cit1 (Probable citrate synthase, mitochondrial), Schizosaccharomyces pombe

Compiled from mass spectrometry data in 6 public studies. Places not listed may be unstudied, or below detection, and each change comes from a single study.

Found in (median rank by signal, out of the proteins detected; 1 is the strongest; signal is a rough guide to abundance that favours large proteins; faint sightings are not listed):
- cultured cells; rank 300 of 1800 (4 studies, 250 to 320)

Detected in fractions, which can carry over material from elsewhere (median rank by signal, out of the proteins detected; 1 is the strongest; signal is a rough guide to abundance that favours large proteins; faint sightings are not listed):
- cultured cells, culture medium; rank 460 of 2800 (1 study)

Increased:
- phosphate-free medium for 8 h vs before starvation, in Schizosaccharomyces pombe whole-cell lysates: 1.6x
- phosphate-free medium for 12 h vs before starvation, in Schizosaccharomyces pombe whole-cell lysates: 2x
- phosphate-free medium for 24 h vs before starvation, in Schizosaccharomyces pombe whole-cell lysates: 3.2x
- phosphate starvation for 12 h vs phosphate-replete medium, in culture medium of Schizosaccharomyces pombe cells grown in defined synthetic medium for 12 h: 1.8x (n=3)